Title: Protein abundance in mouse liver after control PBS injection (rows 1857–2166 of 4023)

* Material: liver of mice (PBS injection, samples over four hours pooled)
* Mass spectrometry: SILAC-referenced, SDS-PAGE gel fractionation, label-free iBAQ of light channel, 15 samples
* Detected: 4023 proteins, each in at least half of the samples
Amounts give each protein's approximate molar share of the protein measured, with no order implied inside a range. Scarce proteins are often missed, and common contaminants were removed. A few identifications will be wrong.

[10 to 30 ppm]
Acetoacetyl-CoA synthetase (Aacs) [Q9D2R0]; Alanine--tRNA ligase, mitochondrial (Aars2) [Q14CH7]; Mitochondrial potassium channel ATP-binding subunit (Abcb8) [Q9CXJ4]; ATP-binding cassette sub-family C member 6 (Abcc6) [Q9R1S7]; BRISC complex subunit Abraxas 2 (Abraxas2) [Q3TCJ1]; Golgi resident protein GCP60 (Acbd3) [Q8BMP6]; Acyl-coenzyme A thioesterase 13 (Acot13) [Q9CQR4]; Acyl-coenzyme A thioesterase 2, mitochondrial (Acot2) [Q9QYR9]; Acyl-coenzyme A thioesterase 8 (Acot8) [P58137]; Peroxisomal acyl-coenzyme A oxidase 3 (Acox3) [Q9EPL9]; Long-chain-fatty-acid--CoA ligase 4 (Acsl4) [Q9QUJ7]; Acyl-CoA synthetase short-chain family member 3, mitochondrial (Acss3) [Q14DH7].
Arf-GAP domain and FG repeat-containing protein 2 (Agfg2) [Q80WC7]; Acylglycerol kinase, mitochondrial (Agk) [Q9ESW4]; Protein AMBP (Ambp) [Q07456]; AP-3 complex subunit mu-1 (Ap3m1) [Q9JKC8]; Apolipoprotein A-V (Apoa5) [Q8C7G5]; Apol9a protein (Apol9a) [Q8VDU3]; ADP-ribosylation factor 4 (Arf4) [P61750]; ADP-ribosylation factor GTPase-activating protein 1 (Arfgap1) [Q9EPJ9]; Endoplasmic reticulum transmembrane helix translocase (Atp13a1) [Q9EPE9]; V-type proton ATPase subunit C 1 (Atp6v1c1) [Q9Z1G3]; V-type proton ATPase subunit H (Atp6v1h) [Q8BVE3]; Ataxin-10 (Atxn10) [P28658].
Lipid droplet-regulating VLDL assembly factor AUP1 (Aup1) [P70295]; BRISC and BRCA1-A complex member 2 (Babam2) [Q8K3W0]; BAG family molecular chaperone regulator 3 (Bag3) [Q9JLV1]; Vesicle transport protein SEC20 (Bnip1) [Q6QD59]; Bone marrow stromal antigen 2 (Bst2) [Q8R2Q8]; B-TFIID TATA-box binding protein associated factor 1 (Btaf1) [E9QAE3]; Biotinidase (Btd) [Q8CIF4]; C2 domain-containing protein 2 (C2cd2) [E9Q3C1]; Complement component C6 (C6) [E9Q6D8]; Calcium-binding protein 39 (Cab39) [Q06138]; Calcium-binding and coiled-coil domain-containing protein 1 (Calcoco1) [Q8CGU1]; Caspase-3 (Casp3) [P70677].
Coiled-coil domain-containing protein 25 (Ccdc25) [Q78PG9]; Mitochondrial potassium channel (Ccdc51) [Q3URS9]; ADP-ribosyl cyclase/cyclic ADP-ribose hydrolase 1 (Cd38) [P56528]; Leukocyte surface antigen CD47 (Cd47) [Q61735]; CD82 antigen (Cd82) [P40237]; CD9 antigen (Cd9) [P40240]; Serine/threonine-protein kinase MRCK beta (Cdc42bpb) [Q7TT50]; Cadherin-1 (Cdh1) [P09803]; Cadherin-2 (Cdh2) [P15116]; Cell death-inducing p53-target protein 1 (Cdip1) [Q9DB75]; Carboxylic ester hydrolase (Ces1b) [D3Z5G7]; Complement factor B (Cfb) [P04186].
Charged multivesicular body protein 1a (Chmp1a) [Q921W0]; Charged multivesicular body protein 2a (Chmp2a) [Q9DB34]; Charged multivesicular body protein 4b (Chmp4b) [Q9D8B3]; Lipid transferase CIDEB (Cideb) [O70303]; Putative lipid scramblase CLPTM1 (Clptm1) [Q8VBZ3]; Clustered mitochondria protein homolog (Cluh) [Q5SW19]; Protein canopy homolog 2 (Cnpy2) [Q9QXT0]; Protein canopy homolog 3 (Cnpy3) [Q9DAU1]; COMM domain-containing protein 1 (Commd1) [Q8K4M5]; COMM domain-containing protein 2 (Commd2) [Q8BXC6]; COMM domain-containing protein 4 (Commd4) [Q9CQ02]; COMM domain-containing protein 9 (Commd9) [Q8K2Q0].
Coatomer subunit alpha (Copa) [Q8CIE6]; Coronin-1A (Coro1a) [O89053]; Heme A synthase COX15 (Cox15) [Q8BJ03]; Protein disulfide isomerase Creld1 (Creld1) [Q91XD7]; Crk-like protein (Crkl) [P47941]; Cysteine and glycine-rich protein 1 (Csrp1) [P97315]; Cathepsin F (Ctsf) [Q9R013]; Cathepsin S (Ctss) [O70370]; Cullin-2 (Cul2) [Q9D4H8]; Cullin-3 (Cul3) [Q9JLV5]; Cytoplasmic FMR1-interacting protein 1 (Cyfip1) [Q7TMB8]; Cytochrome P450 CYP4F13 (Cyp4f13) [Q99N19].
Cytochrome P450 CYP4F15 (Cyp4f15) [Q99N18]; Nucleolar RNA helicase 2 (Ddx21) [Q9JIK5]; Protein DEK (Dek) [Q7TNV0]; DEP domain-containing mTOR-interacting protein (Deptor) [Q570Y9]; 7-dehydrocholesterol reductase (Dhcr7) [O88455]; Short-chain dehydrogenase/reductase 3 (Dhrs3) [O88876]; Dehydrogenase/reductase SDR family member 7 (Dhrs7) [Q9CXR1]; Diablo IAP-binding mitochondrial protein (Diablo) [Q9JIQ3]; DnaJ homolog subfamily C member 25 (Dnajc25) [A2ALW5]; DnaJ homolog subfamily C member 8 (Dnajc8) [Q6NZB0]; Developmentally-regulated GTP-binding protein 2 (Drg2) [Q9QXB9]; Desmoplakin (Dsp) [E9Q557].
Dysbindin (Dtnbp1) [Q91WZ8]; Emopamil-binding protein-like (Ebpl) [Q9D0P0]; Endothelin-converting enzyme 1 (Ece1) [Q4PZA2]; Elongator complex protein 2 (Elp2) [Q91WG4]; Emerin (Emd) [O08579]; Ectonucleotide pyrophosphatase/phosphodiesterase family member 1 (Enpp1) [P06802]; Epiplakin (Eppk1) [Q8R0W0]; Epidermal growth factor receptor substrate 15-like 1 (Eps15l1) [Q60902]; ELKS/Rab6-interacting/CAST family member 1 (Erc1) [Q99MI1]; ERO1-like protein alpha (Ero1a) [Q8R180]; Epithelial splicing regulatory protein 2 (Esrp2) [Q8K0G8]; Ezrin (Ezr) [P26040].
Junctional adhesion molecule A (F11r) [O88792]; FAS-associated factor 2 (Faf2) [Q3TDN2]; Protein FAM3C (Fam3c) [Q91VU0]; FERM, ARHGEF and pleckstrin domain-containing protein 2 (Farp2) [Q91VS8]; Low affinity immunoglobulin gamma Fc region receptor II (Fcgr2) [P08101]; IgG receptor FcRn large subunit p51 (Fcgrt) [Q61559]; F-BAR domain only protein 2 (Fcho2) [Q3UQN2]; Fetuin-B (Fetub) [Q9QXC1]; Peptidyl-prolyl cis-trans isomerase FKBP5 (Fkbp5) [Q64378]; Filamin-A (Flna) [Q8BTM8]; Flotillin-2 (Flot2) [Q60634]; Dimethylaniline monooxygenase [N-oxide-forming] 2 (Fmo2) [Q8K2I3].
Fructosamine-3-kinase (Fn3k) [Q9ER35]; RNA-binding protein FXR1 (Fxr1) [Q61584]; N-acetylgalactosamine kinase (Galk2) [Q68FH4]; Stalled ribosome sensor GCN1 (Gcn1) [E9PVA8]; Gamma-glutamylcyclotransferase (Ggct) [Q9D7X8]; GTPase IMAP family member 4 (Gimap4) [Q99JY3]; Beta-galactosidase (Glb1) [P23780]; Golgi integral membrane protein 4 (Golim4) [Q8BXA1]; Growth factor receptor-bound protein 2 (Grb2) [Q60631]; General transcription factor IIF subunit 2 (Gtf2f2) [Q8R0A0]; General transcription factor II-I (Gtf2i) [Q9ESZ8]; Histone deacetylase 1 (Hdac1) [O09106].
Hepatocyte growth factor-regulated tyrosine kinase substrate (Hgs) [Q99LI8]; Heme oxygenase 1 (Hmox1) [P14901]; Heterogeneous nuclear ribonucleoprotein U-like protein 1 (Hnrnpul1) [Q8VDM6]; Heat shock 70 kDa protein 4L (Hspa4l) [P48722]; 10 kDa heat shock protein, mitochondrial (Hspe1) [Q64433]; Immunoglobulin heavy constant gamma 2B (Ighg2b) [P01867]; Immunoglobulin heavy constant mu (Ighm) [P01872]; Protein Red (Ik) [Q9Z1M8]; Inter-alpha-trypsin inhibitor heavy chain H1 (Itih1) [Q61702]; Inter-alpha-trypsin inhibitor heavy chain H2 (Itih2) [Q61703]; Integral membrane protein 2B (Itm2b) [O89051]; Importin subunit alpha-3 (Kpna4) [O35343].
Importin subunit alpha-7 (Kpna6) [O35345]; GTPase KRas (Kras) [P32883]; Keratin, type I cytoskeletal 19 (Krt19) [P19001]; L-lactate dehydrogenase B chain (Ldhb) [P16125]; Protein lin-7 homolog A (Lin7a) [Q8JZS0]; Putative RNA-binding protein Luc7-like 2 (Luc7l2) [Q7TNC4]; Dolichyl-diphosphooligosaccharide--protein glycosyltransferase subunit MAGT1 (Magt1) [Q9CQY5]; Lysosomal alpha-mannosidase (Man2b1) [O09159]; Beta-mannosidase (Manba) [Q8K2I4]; Dual specificity mitogen-activated protein kinase kinase 3 (Map2k3) [O09110]; Mitogen-activated protein kinase 14 (Mapk14) [P47811]; Mitogen-activated protein kinase 3 (Mapk3) [Q63844].
Microtubule-associated protein RP/EB family member 3 (Mapre3) [Q6PER3]; Myristoylated alanine-rich C-kinase substrate (Marcks) [P26645]; Malonyl-CoA-acyl carrier protein transacylase, mitochondrial (Mcat) [Q8R3F5]; Methyl-CpG-binding protein 2 (Mecp2) [Q9Z2D6]; Microfibril-associated glycoprotein 4 (Mfap4) [Q9D1H9]; Macrophage migration inhibitory factor (Mif) [P34884]; Methylmalonic aciduria type A homolog, mitochondrial (Mmaa) [Q8C7H1]; Corrinoid adenosyltransferase MMAB (Mmab) [Q9D273]; MOB kinase activator 1B (Mob1b) [Q8BPB0]; Putative helicase MOV-10 (Mov10) [P23249]; Mpv17-like protein (Mpv17l) [Q99MS3]; Large ribosomal subunit protein uL10m (Mrpl10) [Q3TBW2].
Large ribosomal subunit protein uL16m (Mrpl16) [Q99N93]; Large ribosomal subunit protein bL21m (Mrpl21) [Q9D1N9]; Large ribosomal subunit protein uL24m (Mrpl24) [Q9CQ06]; Large ribosomal subunit protein mL48 (Mrpl48) [Q8JZS9]; Large ribosomal subunit protein mL62 (Mrpl58) [Q8R035]; Small ribosomal subunit protein uS15m (Mrps15) [Q9DC71]; Large ribosomal subunit protein mL66 (Mrps18a) [Q99N85]; Small ribosomal subunit protein mS25 (Mrps25) [Q9D125]; Metastasis-associated protein MTA2 (Mta2) [Q9R190]; Mitochondrial transcription rescue factor 1 (Mtres1) [Q9CQF4]; Murinoglobulin-2 (Mug2) [P28666]; Myb-binding protein 1A (Mybbp1a) [Q7TPV4].
Myosin-10 (Myh10) [Q61879]; Myosin-14 (Myh14) [Q6URW6]; Myosin, light chain 12A, regulatory, non-sarcomeric (Myl12a) [Q6ZWQ9]; Unconventional myosin-XVIIIa (Myo18a) [Q9JMH9]; NEDD8-activating enzyme E1 regulatory subunit (Nae1) [Q8VBW6]; N-acetylglutamate synthase, mitochondrial (Nags) [Q8R4H7]; Nucleosome assembly protein 1-like 1 (Nap1l1) [P28656]; Nicastrin (Ncstn) [P57716]; NADH dehydrogenase (ubiquinone) complex I, assembly factor 6 (Ndufaf6) [A2AIL4]; NHL repeat-containing protein 2 (Nhlrc2) [Q8BZW8]; 60S ribosome subunit biogenesis protein NIP7 homolog (Nip7) [Q9CXK8]; N-acetylneuraminate lyase (Npl) [Q9DCJ9].
Nardilysin (Nrdc) [Q8BHG1]; RNA cytosine C(5)-methyltransferase NSUN2 (Nsun2) [Q1HFZ0]; Cytosolic 5'-nucleotidase 3A (Nt5c3a) [Q9D020]; Cancer-related nucleoside-triphosphatase homolog (Ntpcr) [Q9CQA9]; Nuclear ubiquitous casein and cyclin-dependent kinase substrate 1 (Nucks1) [Q80XU3]; Tudor-interacting repair regulator protein (Nudt16l1) [Q8VHN8]; Acyl-coenzyme A diphosphatase NUDT19 (Nudt19) [P11930]; Nuclear pore membrane glycoprotein 210 (Nup210) [Q9QY81]; Nuclear pore glycoprotein p62 (Nup62) [Q63850]; Protein odr-4 homolog (Odr4) [Q4PJX1]; Protein OS-9 (Os9) [Q8K2C7]; tRNA N6-adenosine threonylcarbamoyltransferase (Osgep) [Q8BWU5].
Oxidoreductase NAD-binding domain-containing protein 1 (Oxnad1) [Q8VE38]; Serine/threonine-protein kinase PAK 2 (Pak2) [Q8CIN4]; Palmdelphin (Palmd) [Q9JHU2]; Membrane progesterone receptor epsilon (Paqr9) [Q6TCG2]; Protocadherin 1 (Pcdh1) [F7BJK1]; Choline-phosphate cytidylyltransferase A (Pcyt1a) [P49586]; 28 kDa heat- and acid-stable phosphoprotein (Pdap1) [Q3UHX2]; Programmed cell death protein 4 (Pdcd4) [Q61823]; Peroxisomal membrane protein 11B (Pex11b) [Q9Z210]; Peroxisomal membrane protein 11C (Pex11g) [Q6P6M5]; Peroxisomal membrane protein PEX16 (Pex16) [Q91XC9]; Peroxisomal biogenesis factor 3 (Pex3) [Q9QXY9].
Serine/threonine-protein phosphatase PGAM5, mitochondrial (Pgam5) [Q8BX10]; Phosphopentomutase (Pgm2) [Q7TSV4]; Membrane-associated progesterone receptor component 2 (Pgrmc2) [Q80UU9]; Phosphorylase b kinase regulatory subunit beta (Phkb) [Q7TSH2]; Pleckstrin homology-like domain family A member 1 (Phlda1) [Q62392]; GPI-anchor transamidase component PIGS (Pigs) [Q6PD26]; Plakophilin-2 (Pkp2) [Q9CQ73]; Phospholipase B-like 1 (Plbd1) [Q8VCI0]; Phospholipid scramblase 1 (Plscr1) [Q9JJ00]; Phospholipid scramblase 2 (Plscr2) [Q9DCW2]; Liprin-beta-2 (Ppfibp2) [O35711]; Peptidyl-prolyl cis-trans isomerase F, mitochondrial (Ppif) [Q99KR7].
Protoporphyrinogen oxidase (Ppox) [P51175]; Serine/threonine-protein phosphatase 4 catalytic subunit (Ppp4c) [P97470]; Lysosomal Pro-X carboxypeptidase (Prcp) [Q7TMR0]; cAMP-dependent protein kinase type I-alpha regulatory subunit (Prkar1a) [Q9DBC7]; Protein kinase C zeta type (Prkcz) [Q02956]; U4/U6 small nuclear ribonucleoprotein Prp31 (Prpf31) [Q8CCF0]; Pre-mRNA-processing-splicing factor 8 (Prpf8) [Q99PV0]; Prostamide/prostaglandin F synthase (Prxl2b) [Q9DB60]; 26S proteasome non-ATPase regulatory subunit 10 (Psmd10) [Q9Z2X2]; Geranylgeranyl transferase type-2 subunit alpha (Rabggta) [Q9JHK4]; Retinol dehydrogenase 13 (Rdh13) [Q8CEE7]; Retinol dehydrogenase 14 (Rdh14) [Q9ERI6].
Ribonuclease T2-B (Rnaset2b/Rnaset2a) [C0HKG6]; Small ribosomal subunit protein uS15 (Rps13) [P62301]; Small ribosomal subunit protein uS13 (Rps18) [P62270]; Small ribosomal subunit protein eS25 (Rps25) [P62852]; Ras-related protein R-Ras2 (Rras2) [P62071]; Ribosomal RNA processing protein 1 homolog A (Rrp1) [P56183]; Reticulon-1 (Rtn1) [Q8K0T0]; Reticulon-3 (Rtn3) [Q9ES97]; SUMO-activating enzyme subunit 1 (Sae1) [Q9R1T2]; Secretory carrier-associated membrane protein 3 (Scamp3) [O35609]; Sterol regulatory element-binding protein cleavage-activating protein (Scap) [Q6GQT6]; Syndecan-4 (Sdc4) [O35988].
Serine dehydratase-like (Sdsl) [Q8R238]; SEC23-interacting protein (Sec23ip) [Q6NZC7]; O-phosphoseryl-tRNA(Sec) selenium transferase (Sepsecs) [Q6P6M7]; Serine hydrolase-like protein (Serhl) [Q9EPB5]; Leukocyte elastase inhibitor A (Serpinb1a) [Q9D154]; Actin-histidine N-methyltransferase (Setd3) [Q91WC0]; Small glutamine-rich tetratricopeptide repeat-containing protein alpha (Sgta) [Q8BJU0]; Shootin-1 (Shtn1) [Q8K2Q9]; Sulfate anion transporter 1 (Slc26a1) [P58735]; Nucleotide sugar transporter SLC35D1 (Slc35d1) [A2AKQ0]; Structural maintenance of chromosomes protein 3 (Smc3) [Q9CW03]; Synaptosomal-associated protein 29 (Snap29) [Q9ERB0].
U5 small nuclear ribonucleoprotein 200 kDa helicase (Snrnp200) [Q6P4T2]; Sorting nexin-1 (Snx1) [Q9WV80]; Sorting nexin-6 (Snx6) [Q6P8X1]; Mitochondrial inner membrane m-AAA protease component paraplegin (Spg7) [Q3ULF4]; Serine palmitoyltransferase 1 (Sptlc1) [O35704]; Signal transducer and activator of transcription 1 (Stat1) [P42225]; Signal transducer and activator of transcription 5B (Stat5b) [P42232]; Stromal interaction molecule 1 (Stim1) [P70302]; Syntaxin-4 (Stx4) [P70452]; Syntaxin-5 (Stx5) [Q8K1E0]; Syntaxin-binding protein 3 (Stxbp3) [Q60770]; Protein SGT1 homolog (Sugt1) [Q9CX34].
Synapse-associated protein 1 (Syap1) [Q9D5V6]; Transgelin (Tagln) [P37804]; Serine/threonine-protein kinase TAO3 (Taok3) [Q8BYC6]; Tapasin (Tapbp) [Q9R233]; Deoxyribonuclease TATDN1 (Tatdn1) [Q6P8M1]; TBC1 domain family member 15 (Tbc1d15) [Q9CXF4]; FAST kinase domain-containing protein 4 (Tbrg4) [Q91YM4]; Thimet oligopeptidase (Thop1) [Q8C1A5]; Mitochondrial import inner membrane translocase subunit Tim29 (Timm29) [Q8BGX2]; TIP41-like protein (Tiprl) [Q8BH58]; Transmembrane 9 superfamily member 2 (Tm9sf2) [P58021]; Transmembrane protein 120A (Tmem120a) [Q8C1E7].
Complex I assembly factor TMEM126B, mitochondrial (Tmem126b) [Q9D1R1]; Thioredoxin-related transmembrane protein 1 (Tmx1) [Q8VBT0]; Transportin-3 (Tnpo3) [Q6P2B1]; DNA topoisomerase 1 (Top1) [Q04750]; Nucleoprotein TPR (Tpr) [F6ZDS4]; Trafficking protein particle complex subunit 5 (Trappc5) [Q9CQA1]; E3 ubiquitin/ISG15 ligase TRIM25 (Trim25) [Q61510]; CCA tRNA nucleotidyltransferase 1, mitochondrial (Trnt1) [Q8K1J6]; Tetraspanin-9 (Tspan9) [Q8BJU2]; Tubulin--tyrosine ligase-like protein 12 (Ttll12) [Q3UDE2]; Thioredoxin domain-containing protein 15 (Txndc15) [Q6P6J9]; Thymidine phosphorylase (Tymp) [Q99N42].
Ubiquitin-protein ligase E3A (Ube3a) [O08759]; Ubiquitin conjugation factor E4 A (Ube4a) [E9Q735]; Ubiquilin-2 (Ubqln2) [Q9QZM0]; UBX domain-containing protein 4 (Ubxn4) [Q8VCH8]; UDP-glucuronosyltransferase (Ugt1a5) [B2RT14]; Ubiquitin carboxyl-terminal hydrolase 9X (Usp9x) [P70398]; Vacuolar protein sorting 13D (Vps13d) [B1ART2]; Vacuolar protein sorting-associated protein 26B (Vps26b) [Q8C0E2]; Vacuolar protein sorting-associated protein 28 homolog (Vps28) [Q9D1C8]; Vacuolar protein sorting-associated protein 4B (Vps4b) [P46467]; Tryptophan--tRNA ligase, cytoplasmic (Wars1) [P32921]; WD repeat-containing protein 82 (Wdr82) [Q8BFQ4].
Exportin-7 (Xpo7) [Q9EPK7]; ATP-dependent zinc metalloprotease YME1L1 (Yme1l1) [O88967].

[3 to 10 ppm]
All-trans-retinol dehydrogenase [NAD(+)] ADH4 (Adh4) [Q9QYY9]; Dynactin subunit 3 (Dctn3) [Q9Z0Y1]; Beta-hexosaminidase subunit alpha (Hexa) [P29416]; Luc7-like protein 3 (Luc7l3) [Q5SUF2]; Large ribosomal subunit protein uL22m (Mrpl22) [Q8BU88]; Glutamine-dependent NAD(+) synthetase (Nadsyn1) [Q711T7]; Serine/threonine-protein phosphatase 4 regulatory subunit 2 (Ppp4r2) [Q0VGB7]; Scaffold attachment factor B1 (Safb) [D3YXK2].